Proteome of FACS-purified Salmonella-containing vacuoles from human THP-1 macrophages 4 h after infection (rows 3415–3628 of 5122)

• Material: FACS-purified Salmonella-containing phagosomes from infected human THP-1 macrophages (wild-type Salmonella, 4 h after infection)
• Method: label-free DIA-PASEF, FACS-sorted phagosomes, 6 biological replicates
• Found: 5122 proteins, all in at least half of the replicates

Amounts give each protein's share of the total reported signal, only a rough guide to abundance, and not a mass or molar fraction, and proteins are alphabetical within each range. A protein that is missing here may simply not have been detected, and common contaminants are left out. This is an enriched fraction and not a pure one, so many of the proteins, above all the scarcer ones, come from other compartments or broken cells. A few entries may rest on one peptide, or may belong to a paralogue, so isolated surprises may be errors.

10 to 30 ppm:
• L-aminoadipate-semialdehyde dehydrogenase-phosphopantetheinyl transferase (AASDHPPT) [Q9NRN7] from Homo sapiens: annotated in: cytoplasm and cytosol
• Protein ABHD15 (ABHD15) [Q6UXT9] from Homo sapiens: annotated in: secreted
• Abl interactor 1 (ABI1) [Q8IZP0] from Homo sapiens: annotated in: cytoplasm and nucleus
• Malate synthase (aceB) [A0A0H3NP22] from Salmonella enterica
• Uncharacterized aarF domain-containing protein kinase 5 (ADCK5) [Q3MIX3] from Homo sapiens: annotated in: membrane
• Alcohol dehydrogenase class-3 (ADH5) [P11766] from Homo sapiens: annotated in: cytoplasm
• Ferroptosis suppressor protein 1 (AIFM2) [Q9BRQ8] from Homo sapiens: annotated in: lipid droplet and cell membrane
• Microtubule organization protein AKNA (AKNA) [Q7Z591] from Homo sapiens: annotated in: cytoplasm and cytoskeleton
• Alpha-aminoadipic semialdehyde dehydrogenase (ALDH7A1) [P49419] from Homo sapiens: annotated in: cytoplasm and cytosol
• Dol-P-Man:Man(7)GlcNAc(2)-PP-Dol alpha-1,6-mannosyltransferase (ALG12) [Q9BV10] from Homo sapiens: annotated in: endoplasmic reticulum
• Ankyrin repeat and LEM domain-containing protein 2 (ANKLE2) [Q86XL3] from Homo sapiens: annotated in: endoplasmic reticulum
• AP-5 complex subunit zeta-1 (AP5Z1) [O43299] from Homo sapiens: annotated in: cytoplasm and nucleus
• Acylamino-acid-releasing enzyme (APEH) [P13798] from Homo sapiens: annotated in: cytoplasm
• Aerobic respiration control sensor protein (arcB) [A0A0H3NGG7] from Salmonella enterica
• ornithine carbamoyltransferase (argI) [A0A0H3NPU3] from Salmonella enterica
• ADP-ribosylation factor-like protein 5A (ARL5A) [Q9Y689] from Homo sapiens
• 3-phosphoshikimate 1-carboxyvinyltransferase (aroA) [A0A0H3NBJ7] from Salmonella enterica
• Arylsulfatase A (ARSA) [P15289] from Homo sapiens: annotated in: endoplasmic reticulum and lysosome
• Autophagy-related protein 9A (ATG9A) [Q7Z3C6] from Homo sapiens: annotated in: preautophagosomal structure membrane and cytoplasmic vesicle
• V-type proton ATPase subunit d 2 (ATP6V0D2) [Q8N8Y2] from Homo sapiens
• ATP synthase epsilon chain (atpC) [A0A0H3NU72] from Salmonella enterica
• Tyrosine-protein kinase receptor UFO (AXL) [P30530] from Homo sapiens: annotated in: cell membrane
• Beta-1,3-glucosyltransferase (B3GLCT) [Q6Y288] from Homo sapiens: annotated in: endoplasmic reticulum
• Basal cell adhesion molecule (BCAM) [P50895] from Homo sapiens: annotated in: cell membrane
• BH3-interacting domain death agonist (BID) [P55957] from Homo sapiens: annotated in: cytoplasm and mitochondrion
• Bone morphogenetic protein 1 (BMP1) [P13497] from Homo sapiens: annotated in: Golgi and secreted
• Ribosome biogenesis protein BMS1 homolog (BMS1) [Q14692] from Homo sapiens: annotated in: nucleus and nucleolus
• BRO1 domain-containing protein BROX (BROX) [Q5VW32] from Homo sapiens: annotated in: nucleus
• Complement C2 (C2) [P06681] from Homo sapiens: annotated in: secreted and cell surface
• UPF0669 protein C6orf120 (C6orf120) [Q7Z4R8] from Homo sapiens: annotated in: secreted
• Carbonyl reductase [NADPH] 3 (CBR3) [O75828] from Homo sapiens: annotated in: cytoplasm
• Myeloid cell surface antigen CD33 (CD33) [P20138] from Homo sapiens: annotated in: cell membrane and peroxisome
• Hsp90 co-chaperone Cdc37 (CDC37) [Q16543] from Homo sapiens: annotated in: cytoplasm
• Centrosomal protein of 128 kDa (CEP128) [Q6ZU80] from Homo sapiens: annotated in: cytoplasm and cytoskeleton
• Mitochondrial intermembrane space import and assembly protein 40 (CHCHD4) [Q8N4Q1] from Homo sapiens: annotated in: mitochondrion
• Charged multivesicular body protein 2a (CHMP2A) [O43633] from Homo sapiens: annotated in: late endosome membrane and nucleus
• CDGSH iron-sulfur domain-containing protein 3, mitochondrial (CISD3) [P0C7P0] from Homo sapiens: annotated in: mitochondrion
• Cytoskeleton-associated protein 5 (CKAP5) [Q14008] from Homo sapiens: annotated in: cytoplasm and cytoskeleton
• CCHC-type zinc finger nucleic acid binding protein (CNBP) [P62633] from Homo sapiens: annotated in: nucleus and cytoplasm
• CCR4-NOT transcription complex subunit 9 (CNOT9) [Q92600] from Homo sapiens: annotated in: nucleus and cytoplasm
• Cytochrome c oxidase subunit 8A, mitochondrial (COX8A) [P10176] from Homo sapiens: annotated in: mitochondrion
• Copine-8 (CPNE8) [Q86YQ8] from Homo sapiens
• Cold shock domain-containing protein E1 (CSDE1) [O75534] from Homo sapiens: annotated in: cytoplasm and stress granule
• Tyrosine-protein kinase CSK (CSK) [P41240] from Homo sapiens: annotated in: cytoplasm and cell membrane
• Casein kinase II subunit beta (CSNK2B) [P67870] from Homo sapiens: annotated in: nucleus
• Dystroglycan 1 (DAG1) [Q14118] from Homo sapiens: annotated in: secreted and extracellular space
• DDB1- and CUL4-associated factor 8 (DCAF8) [Q5TAQ9] from Homo sapiens: annotated in: nucleus and cytoplasm
• Anaerobic C4-dicarboxylate transporter (dcuA) [A0A0H3NIY9] from Salmonella enterica
• Probable ATP-dependent RNA helicase DDX23 (DDX23) [Q9BUQ8] from Homo sapiens: annotated in: nucleus and chromosome
• Probable ATP-dependent RNA helicase DDX41 (DDX41) [Q9UJV9] from Homo sapiens: annotated in: nucleus and cytoplasm
• Peptide deformylase (def) [A0A0H3NGN2] from Salmonella enterica
• peptidase Do (degQ) [A0A0H3NGI6] from Salmonella enterica
• Thymidine phosphorylase (deoA) [A0A0H3NJA2] from Salmonella enterica
• Anaerobic dimethyl sulfoxide reductase chain A (dmsA) [A0A0H3NEY3] from Salmonella enterica
• Chaperone protein DnaJ (dnaJ) [A0A0H3N7I0] from Salmonella enterica
• DnaJ homolog subfamily A member 1 (DNAJA1) [P31689] from Homo sapiens: annotated in: membrane and cytoplasm
• DnaJ homolog subfamily C member 14 (DNAJC14) [Q6Y2X3] from Homo sapiens: annotated in: endoplasmic reticulum
• DnaJ homolog subfamily C member 16 (DNAJC16) [Q9Y2G8] from Homo sapiens: annotated in: endoplasmic reticulum
• DnaJ homolog subfamily C member 25 (DNAJC25) [Q9H1X3] from Homo sapiens: annotated in: membrane
• Dedicator of cytokinesis protein 5 (DOCK5) [Q9H7D0] from Homo sapiens: annotated in: cytoplasm and cell membrane
• Disulfide bond formation protein B (dsbB) [A0A0H3NCE1] from Salmonella enterica
• EH domain-binding protein 1-like protein 1 (EHBP1L1) [Q8N3D4] from Homo sapiens: annotated in: endosome
• Protein EOLA1 (EOLA1/EOLA2) [Q8TE69] from Homo sapiens
• Electron transfer flavoprotein regulatory factor 1 (ETFRF1) [Q6IPR1] from Homo sapiens: annotated in: mitochondrion
• Acyl-CoA (8-3)-desaturase (FADS1) [O60427] from Homo sapiens: annotated in: endoplasmic reticulum and mitochondrion
• Protein FAM234B (FAM234B) [A2RU67] from Homo sapiens: annotated in: membrane and Golgi
• Protein FAM91A1 (FAM91A1) [Q658Y4] from Homo sapiens: annotated in: Golgi and cytoplasmic vesicle
• F-box/LRR-repeat protein 4 (FBXL4) [Q9UKA2] from Homo sapiens: annotated in: cytoplasm and nucleus
• Formin-like protein 3 (FMNL3) [Q8IVF7] from Homo sapiens: annotated in: cytoplasm and cell membrane
• Methionyl-tRNA formyltransferase (fmt) [A0A0H3NSQ2] from Salmonella enterica
• Bifunctional protein FolD (folD) [A0A0H3N972] from Salmonella enterica
• Folylpolyglutamate synthase, mitochondrial (FPGS) [Q05932] from Homo sapiens: annotated in: mitochondrion and cytoplasm
• Fumarate hydratase class II (fumC) [A0A0H3NBD6] from Salmonella enterica
• Ras GTPase-activating protein-binding protein 2 (G3BP2) [Q9UN86] from Homo sapiens: annotated in: cytoplasm and stress granule
• Galanin peptides (GAL) [P22466] from Homo sapiens: annotated in: secreted
• Glutamate dehydrogenase (gdhA) [A0A0H3NKJ6] from Salmonella enterica
• Phosphoglucosamine mutase (glmM) [A0A0H3NM79] from Salmonella enterica
• Glutamine--fructose-6-phosphate aminotransferase [isomerizing] (glmS) [A0A0H3NHQ9] from Salmonella enterica
• Glia maturation factor gamma (GMFG) [O60234] from Homo sapiens
• Golgin subfamily A member 4 (GOLGA4) [Q13439] from Homo sapiens: annotated in: cytoplasm and Golgi
• Phospholipid hydroperoxide glutathione peroxidase GPX4 (GPX4) [P36969] from Homo sapiens: annotated in: mitochondrion and cytoplasm
• Protein Aster-A (GRAMD1A) [Q96CP6] from Homo sapiens: annotated in: endoplasmic reticulum and cell membrane
• Histidine--tRNA ligase, cytoplasmic (HARS1) [P12081] from Homo sapiens: annotated in: cytoplasm
• Uroporphyrinogen III methylase (hemX) [A0A0H3NJL8] from Salmonella enterica
• UPF0194 membrane protein YbhG (hlyD) [A0A0H3NJA9] from Salmonella enterica
• 3-hydroxy-3-methylglutaryl-coenzyme A reductase (HMGCR) [P04035] from Homo sapiens: annotated in: endoplasmic reticulum and peroxisome
• Small heat shock protein IbpB (hslS) [A0A0H3NHL8] from Salmonella enterica
• ATP-dependent protease subunit HslV (hslV) [A0A0H3NNV1] from Salmonella enterica
• Interleukin-1 receptor antagonist protein (IL1RN) [P18510] from Homo sapiens: annotated in: secreted and cytoplasm
• LPS-assembly protein LptD (imp) [A0A0H3N8Z5] from Salmonella enterica
• Inositol monophosphatase 1 (IMPA1) [P29218] from Homo sapiens: annotated in: cytoplasm
• Inositol 1,4,5-trisphosphate-gated calcium channel ITPR2 (ITPR2) [Q14571] from Homo sapiens: annotated in: endoplasmic reticulum and cytoplasmic vesicle
• Importin subunit alpha-5 (KPNA1) [P52294] from Homo sapiens: annotated in: cytoplasm and nucleus
• Probable D-lactate dehydrogenase, mitochondrial (LDHD) [Q86WU2] from Homo sapiens: annotated in: mitochondrion
• Low-density lipoprotein receptor (LDLR) [P01130] from Homo sapiens: annotated in: cell membrane and membrane
• 3-isopropylmalate dehydrogenase (leuB) [A0A0H3N7X7] from Salmonella enterica
• Limbic system-associated membrane protein (LSAMP) [Q13449] from Homo sapiens: annotated in: cell membrane
• Lymphocyte-specific protein 1 (LSP1) [P33241] from Homo sapiens: annotated in: cell membrane
• Mannosyl-oligosaccharide 1,2-alpha-mannosidase IC (MAN1C1) [Q9NR34] from Homo sapiens: annotated in: Golgi
• DNA replication licensing factor MCM2 (MCM2) [P49736] from Homo sapiens: annotated in: nucleus and chromosome
• MTOR-associated protein MEAK7 (MEAK7) [Q6P9B6] from Homo sapiens: annotated in: membrane and cytoplasm
• Ribosome assembly protein METTL17, mitochondrial (METTL17) [Q9H7H0] from Homo sapiens: annotated in: mitochondrion
• Protein-L-histidine N-pros-methyltransferase (METTL9) [Q9H1A3] from Homo sapiens: annotated in: endoplasmic reticulum and mitochondrion
• E3 ubiquitin-protein ligase MGRN1 (MGRN1) [O60291] from Homo sapiens: annotated in: early endosome and cytoplasm
• Antimicrobial resistance protein Mig-14 (mig-14) [A0A0H3NGQ6] from Salmonella enterica
• Matrix metalloproteinase-19 (MMP19) [Q99542] from Homo sapiens: annotated in: secreted and extracellular space
• 55 kDa erythrocyte membrane protein (MPP1) [Q00013] from Homo sapiens: annotated in: cell membrane and cell projection
• C-type mannose receptor 2 (MRC2) [Q9UBG0] from Homo sapiens: annotated in: membrane
• Myb-binding protein 1A (MYBBP1A) [Q9BQG0] from Homo sapiens: annotated in: cytoplasm and nucleus
• Unconventional myosin-IXb (MYO9B) [Q13459] from Homo sapiens: annotated in: cytoplasm and cell cortex
• N-acetylglucosamine-6-phosphate deacetylase (nagA) [A0A0H3NJ06] from Salmonella enterica
• NADH dehydrogenase [ubiquinone] 1 beta subcomplex subunit 2, mitochondrial (NDUFB2) [O95178] from Homo sapiens: annotated in: mitochondrion
• E3 ubiquitin-protein ligase NEDD4 (NEDD4) [P46934] from Homo sapiens: annotated in: cytoplasm and nucleus
• Nestin (NES) [P48681] from Homo sapiens
• NHL repeat-containing protein 3 (NHLRC3) [Q5JS37] from Homo sapiens: annotated in: secreted
• Nitrite reductase large subunit (nirB) [A0A0H3NIH7] from Salmonella enterica
• Nischarin (NISCH) [Q9Y2I1] from Homo sapiens: annotated in: cell membrane and cytoplasm
• Nitric oxide-associated protein 1 (NOA1) [Q8NC60] from Homo sapiens: annotated in: mitochondrion
• Nucleolar protein 6 (NOL6) [Q9H6R4] from Homo sapiens: annotated in: nucleus and nucleolus
• Neurogenic locus notch homolog protein 2 (NOTCH2) [Q04721] from Homo sapiens: annotated in: cell membrane and nucleus
• Nucleoside diphosphate-linked moiety X motif 6 (NUDT6) [P53370] from Homo sapiens: annotated in: cytoplasm and nucleus
• NADH-quinone oxidoreductase subunit I (nuoI) [A0A0H3NFA9] from Salmonella enterica
• Nuclear pore complex protein Nup214 (NUP214) [P35658] from Homo sapiens: annotated in: nucleus and nuclear pore complex
• Nucleoporin Nup43 (NUP43) [Q8NFH3] from Homo sapiens: annotated in: chromosome and centromere
• Nuclear pore glycoprotein p62 (NUP62) [P37198] from Homo sapiens: annotated in: nucleus and nuclear pore complex
• Dehydrodolichyl diphosphate synthase complex subunit NUS1 (NUS1) [Q96E22] from Homo sapiens: annotated in: endoplasmic reticulum
• Oxysterol-binding protein-related protein 9 (OSBPL9) [Q96SU4] from Homo sapiens: annotated in: late endosome membrane and Golgi
• Otoferlin (OTOF) [Q9HC10] from Homo sapiens: annotated in: cytoplasmic vesicle and secretory vesicle
• Transmembrane prolyl 4-hydroxylase (P4HTM) [Q9NXG6] from Homo sapiens: annotated in: endoplasmic reticulum
• Platelet-activating factor acetylhydrolase IB subunit alpha2 (PAFAH1B2) [P68402] from Homo sapiens: annotated in: cytoplasm
• Protocadherin gamma-C3 (PCDHGC3) [Q9UN70] from Homo sapiens: annotated in: cell membrane
• PDZ and LIM domain protein 1 (PDLIM1) [O00151] from Homo sapiens: annotated in: cytoplasm and cytoskeleton
• [Pyruvate dehydrogenase [acetyl-transferring]]-phosphatase 2, mitochondrial (PDP2) [Q9P2J9] from Homo sapiens: annotated in: mitochondrion
• Post-GPI attachment to proteins factor 6 (PGAP6) [Q9HCN3] from Homo sapiens: annotated in: cell membrane and lysosome
• 6-phosphogluconolactonase (PGLS) [O95336] from Homo sapiens: annotated in: cytoplasm
• Phosphoglucomutase-1 (PGM1) [P36871] from Homo sapiens: annotated in: cytoplasm
• Phosphatidylinositol N-acetylglucosaminyltransferase subunit Q (PIGQ) [Q9BRB3] from Homo sapiens: annotated in: membrane
• Membrane-associated phosphatidylinositol transfer protein 1 (PITPNM1) [O00562] from Homo sapiens: annotated in: cytoplasm and Golgi
• Glycerol-3-phosphate acyltransferase (plsB) [A0A0H3NVE4] from Salmonella enterica
• POC1 centriolar protein homolog B (POC1B) [Q8TC44] from Homo sapiens: annotated in: cytoplasm and cytoskeleton
• Serine/threonine-protein phosphatase 2A 56 kDa regulatory subunit gamma isoform (PPP2R5C) [Q13362] from Homo sapiens: annotated in: nucleus and chromosome
• Serine/threonine-protein phosphatase 6 catalytic subunit (PPP6C) [O00743] from Homo sapiens: annotated in: mitochondrion and cytoplasm
• cAMP-dependent protein kinase catalytic subunit alpha (PRKACA) [P17612] from Homo sapiens: annotated in: cytoplasm and cell membrane
• Protein kinase C eta type (PRKCH) [P24723] from Homo sapiens: annotated in: cytoplasm
• Phosphatidylserine decarboxylase proenzyme (psd) [A0A0H3NIQ6] from Salmonella enterica
• Proteasome subunit beta type-5 (PSMB5) [P28074] from Homo sapiens: annotated in: cytoplasm and nucleus
• 26S proteasome non-ATPase regulatory subunit 4 (PSMD4) [P55036] from Homo sapiens
• 26S proteasome non-ATPase regulatory subunit 5 (PSMD5) [Q16401] from Homo sapiens
• Nitrogen regulatory IIA protein (ptsN) [A0A0H3NI89] from Salmonella enterica
• Formyltetrahydrofolate deformylase (purU) [A0A0H3NBZ4] from Salmonella enterica
• PX domain-containing protein kinase-like protein (PXK) [Q7Z7A4] from Homo sapiens: annotated in: cytoplasm and cell membrane
• Aspartate carbamoyltransferase (pyrB) [A0A0H3NW54] from Salmonella enterica
• Dihydroorotate dehydrogenase (quinone) (pyrD) [A0A0H3NJW7] from Salmonella enterica
• Glutaminyl-peptide cyclotransferase (QPCT) [Q16769] from Homo sapiens: annotated in: secreted
• RalBP1-associated Eps domain-containing protein 1 (REPS1) [Q96D71] from Homo sapiens: annotated in: membrane and clathrin-coated pit
• Glucose-1-phosphate cytidylyltransferase (rfbF) [A0A0H3NDB2] from Salmonella enterica
• Inactive rhomboid protein 2 (RHBDF2) [Q6PJF5] from Homo sapiens: annotated in: endoplasmic reticulum and cell membrane
• Ribosome maturation factor RimM (rimM) [A0A0H3NQ63] from Salmonella enterica
• Exoribonuclease 2 (rnb) [A0A0H3NH69] from Salmonella enterica
• mRNA-capping enzyme (RNGTT) [O60942] from Homo sapiens: annotated in: nucleus
• Ribulose-phosphate 3-epimerase (rpe) [A0A0H3NGW1] from Salmonella enterica
• Regulatory-associated protein of mTOR (RPTOR) [Q8N122] from Homo sapiens: annotated in: lysosome and cytoplasm
• U3 small nucleolar RNA-interacting protein 2 (RRP9) [O43818] from Homo sapiens: annotated in: nucleus and nucleolus
• Hypothetical two-component response regulator (rstA) [A0A0H3NBE1] from Salmonella enterica
• Ras suppressor protein 1 (RSU1) [Q15404] from Homo sapiens
• Store-operated calcium entry-associated regulatory factor (SARAF) [Q96BY9] from Homo sapiens: annotated in: endoplasmic reticulum
• Protein transport protein Sec24B (SEC24B) [O95487] from Homo sapiens: annotated in: cytoplasmic vesicle and copii-coated vesicle membrane
• Splicing factor 3B subunit 1 (SF3B1) [O75533] from Homo sapiens: annotated in: nucleus
• Signal-induced proliferation-associated protein 1 (SIPA1) [Q96FS4] from Homo sapiens: annotated in: nucleus and cytoplasm
• Aldo/keto reductase (SL1344_1606) [A0A0H3NDC3] from Salmonella enterica
• Amidohydrolase (SL1344_3107) [A0A0H3NLZ5] from Salmonella enterica
• Long-chain fatty acid transport protein 1 (SLC27A1) [Q6PCB7] from Homo sapiens: annotated in: cell membrane and endomembrane system
• Equilibrative nucleoside transporter 1 (SLC29A1) [Q99808] from Homo sapiens: annotated in: basolateral cell membrane and apical cell membrane
• Nucleotide sugar transporter SLC35B4 (SLC35B4) [Q969S0] from Homo sapiens: annotated in: endoplasmic reticulum
• Small nuclear ribonucleoprotein Sm D2 (SNRPD2) [P62316] from Homo sapiens: annotated in: cytoplasm and cytosol
• Spermatogenesis-associated protein 20 (SPATA20) [Q8TB22] from Homo sapiens: annotated in: secreted
• FACT complex subunit SSRP1 (SSRP1) [Q08945] from Homo sapiens: annotated in: nucleus and nucleolus
• Suppressor of tumorigenicity 14 protein (ST14) [Q9Y5Y6] from Homo sapiens: annotated in: membrane
• Serine-threonine kinase receptor-associated protein (STRAP) [Q9Y3F4] from Homo sapiens: annotated in: cytoplasm and nucleus
• E3 ubiquitin-protein ligase CHIP (STUB1) [Q9UNE7] from Homo sapiens: annotated in: cytoplasm and nucleus
• Syntaxin-18 (STX18) [Q9P2W9] from Homo sapiens: annotated in: endoplasmic reticulum and Golgi
• Cysteine desulfurase (sufS) [A0A0H3NAW2] from Salmonella enterica
• Protein SGT1 homolog (SUGT1) [Q9Y2Z0] from Homo sapiens: annotated in: cytoplasm and nucleus
• Small ubiquitin-related modifier 1 (SUMO1) [P63165] from Homo sapiens: annotated in: nucleus and cytoplasm
• DGAT1/2-independent enzyme synthesizing storage lipids (TMEM68) [Q96MH6] from Homo sapiens: annotated in: endoplasmic reticulum
• DNA topoisomerase 3-alpha (TOP3A) [Q13472] from Homo sapiens: annotated in: mitochondrion
• Nucleoprotein TPR (TPR) [P12270] from Homo sapiens: annotated in: nucleus and nuclear pore complex
• Hypothetical hydrolase (treY) [A0A0H3ND48] from Salmonella enterica
• Gamma-tubulin complex component 2 (TUBGCP2) [Q9BSJ2] from Homo sapiens: annotated in: cytoplasm and cytoskeleton
• Thioredoxin domain-containing protein 15 (TXNDC15) [Q96J42] from Homo sapiens: annotated in: cell projection and cilium membrane
• Thioredoxin-like protein 1 (TXNL1) [O43396] from Homo sapiens: annotated in: cytoplasm and nucleus
• Ubiquitin conjugation factor E4 A (UBE4A) [Q14139] from Homo sapiens: annotated in: cytoplasm
• Protein unc-13 homolog D (UNC13D) [Q70J99] from Homo sapiens: annotated in: cytoplasm and membrane
• Uracil-DNA glycosylase (UNG) [P13051] from Homo sapiens: annotated in: mitochondrion and nucleus
• Regulator of nonsense transcripts 1 (UPF1) [Q92900] from Homo sapiens: annotated in: cytoplasm and p-body
• Ubiquitin carboxyl-terminal hydrolase 19 (USP19) [O94966] from Homo sapiens: annotated in: endoplasmic reticulum
• Ubiquitin carboxyl-terminal hydrolase 8 (USP8) [P40818] from Homo sapiens: annotated in: cytoplasm and nucleus
• UV radiation resistance-associated gene protein (UVRAG) [Q9P2Y5] from Homo sapiens: annotated in: late endosome and lysosome
• Vesicle-associated membrane protein 2 (VAMP2) [P63027] from Homo sapiens: annotated in: cytoplasmic vesicle and secretory vesicle
• WASH complex subunit 2A (WASHC2A) [Q641Q2] from Homo sapiens: annotated in: early endosome membrane and cell membrane
• WD repeat-containing protein 18 (WDR18) [Q9BV38] from Homo sapiens: annotated in: nucleus and nucleolus
• WD repeat-containing protein 3 (WDR3) [Q9UNX4] from Homo sapiens: annotated in: nucleus and nucleolus
• WD repeat-containing protein 91 (WDR91) [A4D1P6] from Homo sapiens: annotated in: early endosome membrane and late endosome membrane
• 5'-3' exoribonuclease 1 (XRN1) [Q8IZH2] from Homo sapiens: annotated in: cytoplasm
• Nucleoid-associated protein YbaB (ybaB) [A0A0H3NDR2] from Salmonella enterica
• Chaperedoxin (ybbN) [A0A0H3N8J9] from Salmonella enterica
• Purine nucleoside phosphoramidase (ycfF) [A0A0H3NAP4] from Salmonella enterica
• Universal stress protein UspE (ydaA) [A0A0H3NH16] from Salmonella enterica
• Probable transcriptional regulatory protein YebC (yebC) [A0A0H3NDX2] from Salmonella enterica
• UDP-4-amino-4-deoxy-L-arabinose--oxoglutarate aminotransferase (yfbE) [A0A0H3NDM5] from Salmonella enterica
• Bifunctional polymyxin resistance protein ArnA (yfbG) [A0A0H3NDS8] from Salmonella enterica
• UPF0304 protein YfbU (yfbU) [A0A0H3NNZ6] from Salmonella enterica
• Small-conductance mechanosensitive channel (yggB) [A0A0H3NFT9] from Salmonella enterica
• Oxidoreductase (yhdH) [A0A0H3NSL9] from Salmonella enterica